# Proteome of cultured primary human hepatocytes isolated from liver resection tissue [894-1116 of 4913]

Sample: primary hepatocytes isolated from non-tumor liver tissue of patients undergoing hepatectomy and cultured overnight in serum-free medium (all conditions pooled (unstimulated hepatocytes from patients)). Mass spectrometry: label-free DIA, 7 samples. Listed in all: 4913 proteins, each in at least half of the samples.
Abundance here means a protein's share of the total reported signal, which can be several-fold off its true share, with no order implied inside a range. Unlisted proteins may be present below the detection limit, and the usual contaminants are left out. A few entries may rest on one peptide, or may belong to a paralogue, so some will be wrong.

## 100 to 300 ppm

| gene name | protein id | protein name |
| --- | --- | --- |
| A1BG | P04217 | Alpha-1B-glycoprotein |
| ABCB7 | O75027 | Iron-sulfur clusters transporter ABCB7, mitochondrial |
| ABCD3 | P28288 | ATP-binding cassette sub-family D member 3 |
| ACTR2 | P61160 | Actin-related protein 2 |
| ADI1 | Q9BV57 | Acireductone dioxygenase |
| AFG3L2 | Q9Y4W6 | Mitochondrial inner membrane m-AAA protease component AFG3L2 |
| ALDH18A1 | P54886 | Delta-1-pyrroline-5-carboxylate synthase |
| ARPC5 | O15511 | Actin-related protein 2/3 complex subunit 5 |
| ATP5MF-PTCD1 | C9JJT5 | ATP5MF-PTCD1 readthrough |
| B2M | P61769 | Beta-2-microglobulin |
| BBOX1 | O75936 | Gamma-butyrobetaine dioxygenase |
| BDH2 | Q9BUT1 | Dehydrogenase/reductase SDR family member 6 |
| BZW1 | Q7L1Q6 | eIF5-mimic protein 2 |
| CAND1 | Q86VP6 | Cullin-associated NEDD8-dissociated protein 1 |
| CAP2 | P40123 | Adenylyl cyclase-associated protein 2 |
| CCS | O14618 | Copper chaperone for superoxide dismutase |
| CDC37 | Q16543 | Hsp90 co-chaperone Cdc37 |
| CDV3 | Q9UKY7 | Protein CDV3 homolog |
| CEPT1 | Q9Y6K0 | Choline/ethanolaminephosphotransferase 1 |
| CISD2 | Q8N5K1 | CDGSH iron-sulfur domain-containing protein 2 |
| COMT | P21964 | Catechol O-methyltransferase |
| COPZ1 | P61923 | Coatomer subunit zeta-1 |
| CORO1C | Q9ULV4 | Coronin-1C |
| CRYM | Q14894 | Ketimine reductase mu-crystallin |
| CSRP1 | P21291 | Cysteine and glycine-rich protein 1 |
| CSTB | P04080 | Cystatin-B |
| CTNNA1 | P35221 | Catenin alpha-1 |
| CTTN | Q14247 | Src substrate cortactin |
| CYP3A5 | P20815 | Cytochrome P450 3A5 |
| CYP4F3 | Q08477 | Cytochrome P450 4F3 |
| CYP8B1 | Q9UNU6 | 7-alpha-hydroxycholest-4-en-3-one 12-alpha-hydroxylase |
| DDAH2 | O95865 | Putative hydrolase DDAH2 |
| DDX1 | Q92499 | ATP-dependent RNA helicase DDX1 |
| DNPEP | Q9ULA0 | Aspartyl aminopeptidase |
| EIF4G1 | E7EUU4 | Eukaryotic translation initiation factor 4 gamma 1 |
| EIF4H | Q15056 | Eukaryotic translation initiation factor 4H |
| EIF5 | P55010 | Eukaryotic translation initiation factor 5 |
| EPRS1 | P07814 | Bifunctional glutamate/proline--tRNA ligase |
| EPS8L2 | Q9H6S3 | Epidermal growth factor receptor kinase substrate 8-like protein 2 |
| FABP5 | Q01469 | Fatty acid-binding protein 5 |
| FDXR | P22570 | NADPH:adrenodoxin oxidoreductase, mitochondrial |
| FIS1 | Q9Y3D6 | Mitochondrial fission 1 protein |
| FKBP1A | P62942 | Peptidyl-prolyl cis-trans isomerase FKBP1A |
| FKBP2 | P26885 | Peptidyl-prolyl cis-trans isomerase FKBP2 |
| FKBP4 | Q02790 | Peptidyl-prolyl cis-trans isomerase FKBP4 |
| FLNA | P21333 | Filamin-A |
| FUBP1 | Q96AE4 | Far upstream element-binding protein 1 |
| GAA | P10253 | Lysosomal alpha-glucosidase |
| GALE | Q14376 | UDP-glucose 4-epimerase |
| GAMT | Q14353 | Guanidinoacetate N-methyltransferase |
| GLS2 | Q9UI32 | Glutaminase liver isoform, mitochondrial |
| GMPPB | Q9Y5P6 | Mannose-1-phosphate guanylyltransferase catalytic subunit beta |
| GPT2 | Q8TD30 | Alanine aminotransferase 2 |
| H2AC21 | Q8IUE6 | Histone H2A type 2-B |
| HACD3 | Q9P035 | Very-long-chain (3R)-3-hydroxyacyl-CoA dehydratase 3 |
| HARS1 | P12081 | Histidine--tRNA ligase, cytoplasmic |
| HDLBP | A0A024R4E5 | High density lipoprotein binding protein (Vigilin), isoform CRA_a |
| HEBP2 | Q9Y5Z4 | Heme-binding protein 2 |
| HNRNPA3 | P51991 | Heterogeneous nuclear ribonucleoprotein A3 |
| HNRNPF | P52597 | Heterogeneous nuclear ribonucleoprotein F |
| HNRNPM | P52272 | Heterogeneous nuclear ribonucleoprotein M |
| HPGD | P15428 | 15-hydroxyprostaglandin dehydrogenase [NAD(+)] |
| HPRT1 | P00492 | Hypoxanthine-guanine phosphoribosyltransferase |
| HSD17B11 | Q8NBQ5 | Estradiol 17-beta-dehydrogenase 11 |
| HSD17B2 | P37059 | 17-beta-hydroxysteroid dehydrogenase type 2 |
| HSPA4 | P34932 | Heat shock 70 kDa protein 4 |
| IARS2 | Q9NSE4 | Isoleucine--tRNA ligase, mitochondrial |
| ICAM1 | P05362 | Intercellular adhesion molecule 1 |
| IGHG1 | P01857 | Immunoglobulin heavy constant gamma 1 |
| KARS1 | Q15046 | Lysine--tRNA ligase |
| KMO | O15229 | Kynurenine 3-monooxygenase |
| KPNB1 | Q14974 | Importin subunit beta-1 |
| KYNU | Q16719 | Kynureninase |
| LACTB | P83111 | Serine beta-lactamase-like protein LACTB, mitochondrial |
| LGALS1 | P09382 | Galectin-1 |
| LONP1 | K7EKE6 | Lon protease homolog, mitochondrial |
| MACROD1 | Q9BQ69 | ADP-ribose glycohydrolase MACROD1 |
| MCEE | Q96PE7 | Methylmalonyl-CoA epimerase, mitochondrial |
| MLYCD | O95822 | Malonyl-CoA decarboxylase, mitochondrial |
| MVD | P53602 | Diphosphomevalonate decarboxylase |
| NAXD | Q8IW45 | ATP-dependent (S)-NAD(P)H-hydrate dehydratase |
| NDUFA10 | O95299 | NADH dehydrogenase [ubiquinone] 1 alpha subcomplex subunit 10, mitochondrial |
| NDUFA5 | Q16718 | NADH dehydrogenase [ubiquinone] 1 alpha subcomplex subunit 5 |
| NDUFA6 | P56556 | NADH dehydrogenase [ubiquinone] 1 alpha subcomplex subunit 6 |
| NDUFS8 | O00217 | NADH dehydrogenase [ubiquinone] iron-sulfur protein 8, mitochondrial |
| NFKB2 | Q00653 | Nuclear factor NF-kappa-B p100 subunit |
| NGLY1 | Q96IV0 | Peptide-N(4)-(N-acetyl-beta-glucosaminyl)asparagine amidase |
| NONO | Q15233 | Non-POU domain-containing octamer-binding protein |
| NUCB1 | Q02818 | Nucleobindin-1 |
| NUDC | Q9Y266 | Nuclear migration protein nudC |
| OGDHL | Q9ULD0 | 2-oxoglutarate dehydrogenase-like, mitochondrial |
| OLA1 | Q9NTK5 | Obg-like ATPase 1 |
| PAFAH1B2 | P68402 | Platelet-activating factor acetylhydrolase IB subunit alpha2 |
| PCMT1 | P22061 | Protein-L-isoaspartate(D-aspartate) O-methyltransferase |
| PGM3 | O95394 | Phosphoacetylglucosamine mutase |
| PHKB | Q93100 | Phosphorylase b kinase regulatory subunit beta |
| PON2 | A0A0J9YXF2 | Paraoxonase 2, isoform CRA_a |
| PPP2CA | P67775 | Serine/threonine-protein phosphatase 2A catalytic subunit alpha isoform |
| PRODH2 | Q9UF12 | Hydroxyproline dehydrogenase |
| PSMB4 | P28070 | Proteasome subunit beta type-4 |
| PSMB7 | Q99436 | Proteasome subunit beta type-7 |
| PSMC3 | P17980 | 26S proteasome regulatory subunit 6A |
| PSMD11 | O00231 | 26S proteasome non-ATPase regulatory subunit 11 |
| PURA | Q00577 | Transcriptional activator protein Pur-alpha |
| QARS1 | P47897 | Glutamine--tRNA ligase |
| RAB10 | P61026 | Ras-related protein Rab-10 |
| RAB18 | Q9NP72 | Ras-related protein Rab-18 |
| RAB2A | P61019 | Ras-related protein Rab-2A |
| RARS1 | P54136 | Arginine--tRNA ligase, cytoplasmic |
| RBKS | Q9H477 | Ribokinase |
| RDH11 | Q8TC12 | Retinol dehydrogenase 11 |
| REEP5 | Q00765 | Receptor expression-enhancing protein 5 |
| RETSAT | Q6NUM9 | All-trans-retinol 13,14-reductase |
| RNPEP | Q9H4A4 | Aminopeptidase B |
| RPL10 | P27635 | Large ribosomal subunit protein uL16 |
| RPL23 | P62829 | Large ribosomal subunit protein uL14 |
| RPL23A | P62750 | Large ribosomal subunit protein uL23 |
| RPL29 | P47914 | Large ribosomal subunit protein eL29 |
| RPL34 | P49207 | Large ribosomal subunit protein eL34 |
| RPL35 | P42766 | Large ribosomal subunit protein uL29 |
| RPS15 | P62841 | Small ribosomal subunit protein uS19 |
| RTCB | Q9Y3I0 | RNA-splicing ligase RtcB homolog |
| SAA1 | P0DJI8 | Serum amyloid A-1 protein |
| SAMM50 | Q9Y512 | Sorting and assembly machinery component 50 homolog |
| SAR1A | Q9NR31 | Small COPII coat GTPase SAR1A |
| SCLY | Q96I15 | Selenocysteine lyase |
| SDSL | Q96GA7 | Serine dehydratase-like |
| SET | Q01105 | Protein SET |
| SFPQ | P23246 | Splicing factor, proline- and glutamine-rich |
| SFXN5 | Q8TD22 | Sideroflexin-5 |
| SLC25A17 | O43808 | Peroxisomal membrane protein PMP34 |
| SLC3A2 | P08195 | Amino acid transporter heavy chain SLC3A2 |
| SNRPD2 | P62316 | Small nuclear ribonucleoprotein Sm D2 |
| SNX3 | O60493 | Sorting nexin-3 |
| SRP72 | O76094 | Signal recognition particle subunit SRP72 |
| SRPRB | Q9Y5M8 | Signal recognition particle receptor subunit beta |
| STAT1 | P42224 | Signal transducer and activator of transcription 1-alpha/beta |
| STRAP | Q9Y3F4 | Serine-threonine kinase receptor-associated protein |
| SUGP2 | Q8IX01 | SURP and G-patch domain-containing protein 2 |
| TFAM | Q00059 | Transcription factor A, mitochondrial |
| TMCO1 | Q9UM00 | Calcium load-activated calcium channel |
| TMEM109 | Q9BVC6 | Voltage-gated monoatomic cation channel TMEM109 |
| TMPO | P42167 | Lamina-associated polypeptide 2, isoforms beta/gamma |
| TOMM70 | O94826 | Mitochondrial import receptor subunit TOM70 |
| TPM1 | H7BYY1 | Tropomyosin 1 (Alpha), isoform CRA_m |
| TPP2 | P29144 | Tripeptidyl-peptidase 2 |
| TPT1 | P13693 | Translationally-controlled tumor protein |
| TUBB4A | P04350 | Tubulin beta-4A chain |
| TXNRD2 | Q9NNW7 | Thioredoxin reductase 2, mitochondrial |
| UCHL5 | Q9Y5K5 | Ubiquitin carboxyl-terminal hydrolase isozyme L5 |
| UGT1A6 | P19224 | UDP-glucuronosyltransferase 1A6 |
| USO1 | O60763 | General vesicular transport factor p115 |
| USP5 | P45974 | Ubiquitin carboxyl-terminal hydrolase 5 |
| XRCC6 | P12956 | X-ray repair cross-complementing protein 6 |
| XYLB | O75191 | Xylulose kinase |
| YARS1 | P54577 | Tyrosine--tRNA ligase, cytoplasmic |
| ZYX | Q15942 | Zyxin |

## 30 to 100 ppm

| gene | protein id | description |
| --- | --- | --- |
| A1CF | Q9NQ94 | APOBEC1 complementation factor |
| ABHD10 | Q9NUJ1 | Palmitoyl-protein thioesterase ABHD10, mitochondrial |
| ADRM1 | Q16186 | Proteasomal ubiquitin receptor ADRM1 |
| AMBP | P02760 | Protein AMBP |
| ANPEP | P15144 | Aminopeptidase N |
| AP2M1 | Q96CW1 | AP-2 complex subunit mu |
| APCS | P02743 | Serum amyloid P-component |
| APOB | P04114 | Apolipoprotein B-100 |
| APOL2 | J3KQL8 | Apolipoprotein L2 |
| ARPC2 | O15144 | Actin-related protein 2/3 complex subunit 2 |
| ATAD3A | Q9NVI7 | ATPase family AAA domain-containing protein 3A |
| ATP5MK | Q96IX5 | ATP synthase F(0) complex subunit k, mitochondrial |
| BPNT1 | O95861 | 3'(2'),5'-bisphosphate nucleotidase 1 |
| CAVIN1 | Q6NZI2 | Caveolae-associated protein 1 |
| CLPX | O76031 | ATP-dependent clpX-like chaperone, mitochondrial |
| COPB1 | P53618 | Coatomer subunit beta |
| DLAT | P10515 | Dihydrolipoyllysine-residue acetyltransferase component of pyruvate dehydrogenase complex, mitochondrial |
| DNAJA3 | Q96EY1 | DnaJ homolog subfamily A member 3, mitochondrial |
| DNAJC11 | Q9NVH1 | DnaJ homolog subfamily C member 11 |
| DPM1 | O60762 | Dolichol-phosphate mannosyltransferase subunit 1 |
| DSTN | P60981 | Destrin |
| EIF2S2 | P20042 | Eukaryotic translation initiation factor 2 subunit 2 |
| EIF4A2 | Q14240 | Eukaryotic initiation factor 4A-II |
| FARSB | Q9NSD9 | Phenylalanine--tRNA ligase beta subunit |
| FTH1 | P02794 | Ferritin heavy chain |
| FXYD1 | O00168 | Phospholemman |
| GLUL | P15104 | Glutamine synthetase |
| GMPPA | Q96IJ6 | Mannose-1-phosphate guanylyltransferase regulatory subunit alpha |
| GNB2 | P62879 | Guanine nucleotide-binding protein G(I)/G(S)/G(T) subunit beta-2 |
| GPX4 | P36969 | Phospholipid hydroperoxide glutathione peroxidase GPX4 |
| H2AC4/H2AC25/H2AC6 | P04908 | Histone H2A type 1-B/E |
| HPX | P02790 | Hemopexin |
| HSPH1 | Q92598 | Heat shock protein 105 kDa |
| JPT2 | Q9H910 | Jupiter microtubule associated homolog 2 |
| KRT7 | P08729 | Keratin, type II cytoskeletal 7 |
| MIA3 | Q5JRA6 | Transport and Golgi organization protein 1 homolog |
| MIX23 | Q4VC31 | Protein MIX23 |
| MSRA | Q9UJ68 | Mitochondrial peptide methionine sulfoxide reductase |
| MTAP | Q13126 | S-methyl-5'-thioadenosine phosphorylase |
| MVK | Q03426 | Mevalonate kinase |
| NLN | Q9BYT8 | Neurolysin, mitochondrial |
| NOMO3/NOMO2 | P69849 | BOS complex subunit NOMO3 |
| NUTF2 | P61970 | Nuclear transport factor 2 |
| PDHA1 | P08559 | Pyruvate dehydrogenase E1 component subunit alpha, somatic form, mitochondrial |
| PFKL | P17858 | ATP-dependent 6-phosphofructokinase, liver type |
| PPP1CA | P62136 | Serine/threonine-protein phosphatase PP1-alpha catalytic subunit |
| PSMB3 | P49720 | Proteasome subunit beta type-3 |
| RAC3 | P60763 | Ras-related C3 botulinum toxin substrate 3 |
| RBMX | P38159 | RNA-binding motif protein, X chromosome |
| RPL18A | Q02543 | Large ribosomal subunit protein eL20 |
| RPS26 | P62854 | Small ribosomal subunit protein eS26 |
| SEC13 | P55735 | Protein SEC13 homolog |
| SH3BGRL3 | Q9H299 | SH3 domain-binding glutamic acid-rich-like protein 3 |
| SLC25A15 | Q9Y619 | Mitochondrial ornithine transporter 1 |
| SLIRP | Q9GZT3 | SRA stem-loop-interacting RNA-binding protein, mitochondrial |
| SNRPB/SNRPN | P14678 | Small nuclear ribonucleoprotein-associated proteins B and B' |
| SRP68 | Q9UHB9 | Signal recognition particle subunit SRP68 |
| SRP9 | P49458 | Signal recognition particle 9 kDa protein |
| STEAP3 | Q658P3 | Metalloreductase STEAP3 |
| SURF4 | O15260 | Surfeit locus protein 4 |
| TBCA | O75347 | Tubulin-specific chaperone A |
| TMEM256 | Q8N2U0 | Transmembrane protein 256 |
| UCHL3 | P15374 | Ubiquitin carboxyl-terminal hydrolase isozyme L3 |
| UQCRH | P07919 | Cytochrome b-c1 complex subunit 6, mitochondrial |
| YBX1 | P67809 | Y-box-binding protein 1 |
| YWHAH | Q04917 | 14-3-3 protein eta |